## LOC106587214 (Pyruvate kinase) in Salmo salar [A0A1S3PT31]

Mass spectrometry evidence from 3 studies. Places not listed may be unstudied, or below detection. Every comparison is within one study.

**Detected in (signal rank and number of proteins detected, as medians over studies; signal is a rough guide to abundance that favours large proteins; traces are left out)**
  medulla oblongata: rank 18 of 9100 (1 study)
  optic tectum: rank 22 of 9400 (1 study)
  cerebellum: rank 23 of 9300 (1 study)
  telencephalon: rank 26 of 9700 (1 study)
  pituitary gland: rank 27 of 9400 (1 study)
  foodcrust: rank 35 of 190 (1 study)
  skin mucus: rank 120 of 860 (1 study)